== Fecal metabolites (negative ion mode) of tumor-bearing female C57BL/6J mice fed a low-fiber purified diet during anti-PD-1 therapy [1-207 of 415] ==

Female C57BL/6J mice were switched from grain-based chow to a refined, purified diet with little cellulose and no inulin. A week later they were implanted under the skin with B16-OVA melanoma cells, which express the model antigen ovalbumin. They were then treated with anti-PD-1, an immune checkpoint antibody, every three days. Feces were collected the morning after the sixth dose and analysed by untargeted HILIC LC-MS in negative ion mode.

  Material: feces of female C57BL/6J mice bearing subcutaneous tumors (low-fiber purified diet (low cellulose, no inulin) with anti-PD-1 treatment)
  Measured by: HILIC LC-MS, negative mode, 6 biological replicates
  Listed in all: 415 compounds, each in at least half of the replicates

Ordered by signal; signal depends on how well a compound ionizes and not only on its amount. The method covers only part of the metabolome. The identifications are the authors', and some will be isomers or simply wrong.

rank	molecule	found_in
1	Cholic acid	6/6
2	Palmitic acid	6/6
3	Chenodeoxycholic acid	6/6
4	Stearic acid	6/6
5	Cholesteryl sulfate	6/6
6	FA 15:0	6/6
7	FA 20:4	6/6
8	FA 20:3	6/6
9	FA 20:2	6/6
10	Lithocholic acid	6/6
11	FA 20:1	6/6
12	FA 22:4	6/6
13	Taurocholic acid	6/6
14	FA 22:6	6/6
15	Taurine	6/6
16	FA 22:5	6/6
17	Myristic acid	6/6
18	Rhamnose	6/6
19	FA 17:0	6/6
20	Valeric acid	6/6
21	Glucose	6/6
22	Arachidic acid	6/6
23	FA 19:1	6/6
24	FA 22:1	6/6
25	Isethionic acid	6/6
26	FA 22:3	6/6
27	Glutamic acid	6/6
28	3-Dehydrocholic acid	6/6
29	Taurodeoxycholic acid	6/6
30	Dihydroxycholesterol	6/6
31	Sulfoglycolithocholic acid	6/6
32	FA 17:1	6/6
33	FA 21:0	6/6
34	FA 19:0	6/6
35	Uridine	6/6
36	Indole-3-carboxylic acid	6/6
37	FA 13:0	6/6
38	FA 22:2	6/6
39	Lignoceric acid	6/6
40	FA 20:5	6/6
41	FA 23:1	6/6
42	FA 21:1	6/6
43	N-Acetylglutamic acid	6/6
44	FA 23:0	6/6
45	Leucinic acid	6/6
46	Aspartic acid	6/6
47	Sphingosine 18:1;O2	6/6
48	Thymidine	6/6
49	FA 24:2	6/6
50	FA 24:6	6/6
51	4-Methylvaleric acid	6/6
52	Nicotinic acid	6/6
53	Phytosphingosine	5/6
54	FA 24:4	6/6
55	1,6-Anhydroglucose	6/6
56	Benzoic acid	6/6
57	FA 24:5	6/6
58	Ala-Ser	6/6
59	Tetrahydrocortisone	6/6
60	4-Hydroxyphenylacetic acid	6/6
61	Phenylacetic acid	6/6
62	Succinic acid	6/6
63	Myristoleic acid	6/6
64	Inosine	6/6
65	Tiglic acid	6/6
66	2-Hydroxyvaleric acid	6/6
67	FA 15:1	6/6
68	Sulfoglycolithocholic acid or isomer	6/6
69	Lactic acid	6/6
70	Undecanoic acid	6/6
71	Proline	6/6
72	11-HETE	6/6
73	PG 18:1_16:0	6/6
74	3-Hydroxypropionic acid	6/6
75	3-Phenylpropionic acid	6/6
76	4-Pyridoxic acid	6/6
77	Pyruvaldehyde	6/6
78	Trihydroxycoprostanoic acid	6/6
79	7-Methylguanosine	6/6
80	Gluconolactone	6/6
81	PI 34:0	6/6
82	FA 25:1	6/6
83	Pantothenic acid	6/6
84	5-Aminovaleric acid	6/6
85	Valine	6/6
86	Indole-4-carboxaldehyde	6/6
87	Leucine	6/6
88	Oxoadipic acid	6/6
89	FA 26:1	6/6
90	Alanine	6/6
91	Homogentisic acid	6/6
92	Tyrosol 4-sulfate	6/6
93	Uracil	6/6
94	Guaiacol	6/6
95	N5-Methylglutamine	6/6
96	FA 24:3	6/6
97	2-Aminobutyric acid	6/6
98	Methyl farnesoate	6/6
99	Indole-5,6-quinone	6/6
100	3,4-Dimethoxyphenylacetic acid	6/6
101	Taurolithocholic acid	6/6
102	Ethylmethylmaleimide	6/6
103	FA 19:2	6/6
104	Traumatic acid	6/6
105	Pyroglutamic acid	6/6
106	5-Hydroxyindoleacetic acid	6/6
107	CAR 14:2	6/6
108	Glucuronolactone	6/6
109	2-Hydroxydecanedioic acid	6/6
110	Indole-3-acetic acid	6/6
111	Adipic acid	6/6
112	Menthyl acetoacetate	6/6
113	N-Acetylaspartic acid	6/6
114	CAR 14:1	6/6
115	FA 17:2	6/6
116	Adenine	6/6
117	DiHETE	6/6
118	Prostaglandin E2	5/6
119	Ribose	6/6
120	Prostaglandin E3	6/6
121	Indole-3-butyric acid	6/6
122	DG 34:2	6/6
123	Anthranilic acid	6/6
124	4-Aminobenzoic acid	6/6
125	Glyceric acid	6/6
126	Kynurenic acid	6/6
127	PG 16:0_18:2	6/6
128	Phenylalanine	6/6
129	Arginine	6/6
130	Ethyl glucuronide	6/6
131	FA 18:4	6/6
132	Indole	6/6
133	Ginsenoside Rh3	6/6
134	Glycolic acid	6/6
135	Cerotic acid	6/6
136	3-Methylglutaconic acid	6/6
137	FA 26:3	6/6
138	2-Oxoglutaric acid	6/6
139	Indole-3-propionic acid	6/6
140	Isoglutamine	6/6
141	Hydroxyphenyllactic acid	6/6
142	Cincassiol B	6/6
143	Oleandolide	6/6
144	Homobaldrinal	6/6
145	Dimethylmalonic acid	6/6
146	Tryptophan	6/6
147	Hydroxyvalerylglycine	6/6
148	4-Hydroxybutyric acid	6/6
149	Methylglucoside	6/6
150	N-Formylmethionine	6/6
151	Lysine	6/6
152	Raffinose	6/6
153	Mescaline	6/6
154	Pyridoxine	6/6
155	FA 26:2	6/6
156	3-Hydroxybutyric acid	6/6
157	4-Hydroxyphenylglycine	6/6
158	Deoxyguanosine	6/6
159	Deoxyinosine	6/6
160	Leucyl-Glycine	6/6
161	LPG 18:0	6/6
162	2-Aminohexadecanoic acid	6/6
163	Deoxyuridine	6/6
164	Idebenone	6/6
165	PG 18:0_18:2	6/6
166	Arteether	6/6
167	Cytidine	6/6
168	N-Acetylthreonine	6/6
169	Threonine	6/6
170	PE 39:3	6/6
171	FA 26:4	6/6
172	Indolelactic acid	6/6
173	p-Hydroxyphenylacetylglycine	6/6
174	N-Acetylproline	6/6
175	3-Methoxy-4-hydroxyphenylethyleneglycol sulfate	6/6
176	Corosolic acid	6/6
177	Salvigenin	6/6
178	5,6-Dihydroxy-PGF1a	6/6
179	Vanillylmandelic acid	6/6
180	3,4-Dihydroxyphenylglycol O-sulfate	6/6
181	Glutaurine	6/6
182	2,3-Dihydroxybenzoic acid	6/6
183	Pimelic acid	6/6
184	Pubescenol	6/6
185	Cyclic ADP-ribose	6/6
186	Glu-Gly	6/6
187	Guanosine	6/6
188	Asparagoside A	6/6
189	Taurodehydrocholic acid	6/6
190	4-Aminoisophthalic acid	6/6
191	Acetylglycine	6/6
192	N-Acetyl-2-aminoadipic acid	6/6
193	Momordicilin	6/6
194	4-Ethylphenyl sulfate	6/6
195	Glycine	6/6
196	Ecgonine	6/6
197	2-Oxoadipic acid	6/6
198	FA 21:2	6/6
199	Etiprednol	6/6
200	Sorbitol	6/6
201	3-Hydroxyanthranilic acid	6/6
202	Glycocholic acid	6/6
203	Methionine	6/6
204	DG 39:6	6/6
205	Hydroquinone	6/6
206	Threonic acid	6/6
207	Glycerophosphoglycerol	6/6

Bile acids and long-chain fatty acids make up much of the top of the list, including cholic, chenodeoxycholic, lithocholic and taurocholic acids, together with fatty acids such as palmitic, stearic and arachidonic acid. Most names further down come from untargeted spectral matching and are tentative, especially the plant natural products and drug-like compounds.